# Metabolites identified in Hezhou 'rice pudding' dark tea leaves (Camellia sinensis)

This is a dark tea sold under the name Hezhou 'rice pudding'. Dark teas are fermented by microbes and aged. Compounds were identified by matching LC-MS/MS spectra to reference libraries in leaves stored for one year.

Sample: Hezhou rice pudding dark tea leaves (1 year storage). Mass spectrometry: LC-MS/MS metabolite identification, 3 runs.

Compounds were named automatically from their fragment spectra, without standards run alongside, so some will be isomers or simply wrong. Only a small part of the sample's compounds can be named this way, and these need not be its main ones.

| compound | runs identified in |
| --- | --- |
| Gallic acid | 3/3 |
| Glycerophosphocholine | 3/3 |
| Guanine | 3/3 |
| Phosphocholine | 3/3 |
| Quinic acid | 3/3 |
| Dihydroactinidiolide | 2/3 |
| Glutamic acid | 2/3 |
| Loliolide | 2/3 |
| N-Acetylglutamic acid | 2/3 |

The matches are common tea constituents: gallic and quinic acids, choline phospholipid head groups, glutamic acid and N-acetylglutamic acid. Loliolide and dihydroactinidiolide were also matched; both are carotenoid breakdown products.